== Gallus gallus Uncharacterized protein (PCDH11X) ==

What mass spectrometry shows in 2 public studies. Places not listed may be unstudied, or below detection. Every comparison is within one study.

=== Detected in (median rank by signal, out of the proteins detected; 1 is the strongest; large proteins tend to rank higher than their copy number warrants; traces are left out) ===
- brain — #2600 of 6300 (1 study)
- chondrogenic micromass culture — #4100 of 5900 (1 study)

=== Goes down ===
- day 6 vs day 1 of chondrogenic culture [chondrogenic micromass cultures from chicken embryonic limb bud chondroprogenitor cells]: quantified only in Day 1 (n=3)